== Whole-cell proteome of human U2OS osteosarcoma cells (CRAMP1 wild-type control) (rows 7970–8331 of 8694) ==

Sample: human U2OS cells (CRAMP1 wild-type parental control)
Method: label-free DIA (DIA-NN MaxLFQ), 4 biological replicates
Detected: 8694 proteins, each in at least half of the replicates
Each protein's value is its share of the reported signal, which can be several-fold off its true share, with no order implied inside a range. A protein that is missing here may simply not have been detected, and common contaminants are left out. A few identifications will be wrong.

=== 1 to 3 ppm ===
ABCA3
ACBD4
ACHE
ACOT2
ACTMAP
ADCY9
ADGRL3
AFAP1L1
AKAP11
ALOXE3
ANGEL1
ANKRD13B
ANTXR2
APBA2
ARG1
ARHGEF10L
ATG4C
AZGP1
AZIN1
B3GALNT1
B3GALT6
B3GNT2
B4GALT5
BAIAP3
BANP
BBS5
BCOR
BFAR
BHLHE40
BLZF1
BRSK1
BSN
C19orf47
C1orf216
C1QL4
C2CD2
C2CD2L
C2orf42
CACNB2
CCDC15
CCDC152
CCDC8
CCDC80
CCNG1
CD274
CDC14A
CDCA4
CDR2
CDR2L
CELSR3
CENPV
CEP128
CEP63
CEP68
CEP83
CFAP410
CFAP97
CHFR
CINP
CIPC
CLCN2
CLTCL1
CNKSR2
CNTLN
CNTN1
CNTRL
COL5A2
COP1
COX11
CPM
CPNE4
CRACD
CRLF3
CSNK1G1
CSRNP1
CYP2U1
CYP4V2
DBF4
DCLRE1A
DDR1
DENND1A
DEPDC1
DEPDC7
DGKD
DIP2C
DIRAS1
DPP4
DPY19L4
EDEM2
EEF1AKMT2
EIF4E3
ELF4
ELOVL4
EML2
ENPP1
ENTPD7
ENTR1
EOLA1/EOLA2
ERCC8
ERN1
FAM13B
FAM193A
FANCF
FBXO46
FBXW8
FEM1A
FEM1C
FGFR4
FRS2
GAB2
GABARAPL1
GAREM1
GARRE1
GBP1
GMIP
GPATCH3
GPR155
GPRC5C
GRB14
HACE1
HASPIN
HDAC9
HEXIM2
HID1
HLA-E
HMBOX1
HMGXB3
HOMEZ
HSF2
ICA1L
IFT20
IKBKE
IL16
IP6K2
IPP
IQGAP2
ITGA4
ITM2B
JADE2
JARID2
KALRN
KBTBD6
KBTBD7
KBTBD8
KCTD18
KHDRBS3
KIF21B
KIF3C
KIF4B
KLF12
KLF3
KLHDC2
KLHL13
KLHL20
KLHL7
LAGE3
LCK
LDAF1
LDLRAD4
LETM2
LMOD1
LYRM1
MANEA
MAP2K5
MAP7
MAPK6
MBD6
MBNL3
MCTP2
MED31
MED7
MEIS1
METTL25
MIER2
MIIP
MIS18BP1
MITF
MKKS
MLX
MPHOSPH8
MPLKIP
MPPE1
MSH5
MTFR2
MTMR8
MTRFR
MUL1
MYO10
N4BP2L2
NAALAD2
NAGPA
NDUFAF6
NDUFB7
NGEF
NLRP1
NOCT
NPHP4
NPRL2
NR0B1
NR1D2
NR3C2
NRCAM
NXPE3
ODF2L
OSBP2
OSGIN1
P2RX4
PCBP3
PCDHB14
PCGF1
PCNX1
PCOLCE2
PEX2
PGBD5
PGLYRP2
PHF20
PHIP
PHLDB3
PHLPP1
PHTF1
PIGL
PIMREG
PJA1
PKNOX1
PLCB4
POLI
POLK
POLQ
PPFIBP2
PPM1E
PPM1J
PPM1L
PPP4R4
PRELID3B
PRIMPOL
PRR5
PTPDC1
PTPN18
PTX3
PWWP2B
PWWP3A
RECK
REEP1
RENBP
REV1
REXO1
REXO5
RGS14
RGS3
RILP
RLF
RLIM
RNF139
RNF168
RNF19A
RPGR
RPL36A
RPS6KA2
RTL1
RUBCN
RUNX3
SAMD11
SAMTOR
SBNO2
SC5D
SCAPER
SDCCAG8
SEMA3E
SENP5
SERTAD2
SERTAD4
SETD5
SGSM3
SH2B3
SH3GL2
SHANK2
SLC16A13
SLC16A7
SLC25A14
SLC25A46
SLC25A53
SLC2A10
SLC35C2
SLC4A8
SLF2
SMAD6
SMOX
SNX13
SOX13
SOX4
SPON1
SPRING1
SPRTN
SRGAP1
SSR3
STK16
STK25
STRIP2
SYTL3
TASP1
TFDP2
THBS3
TIAM2
TIGD1
TIMP3
TLE2
TLR3
TMEM181
TMEM200A
TMEM35B
TMEM38A
TMEM53
TNFAIP8L1
TNFSF9
TP53
TRIM14
TRIM41
TRIM46
TSC22D2
TTC39A
TTLL5
TULP4
TXNDC11
UBL3
UHMK1
UIMC1
USP31
USP9Y
UVSSA
WDR25
WDR90
WIPI1
WSB2
WT1
WWP1
XPR1
XRCC2
ZBTB14
ZBTB25
ZBTB9
ZCCHC7
ZFHX4
ZFP1
ZHX1-C8orf76/C8orf76
ZMYM5
ZMYM6
ZNF227
ZNF250
ZNF3
ZNF302
ZNF335
ZNF410
ZNF444
ZNF445
ZNF503
ZNF518A
ZNF564
ZNF653
ZNF667
ZNF672
ZNF699
ZNF845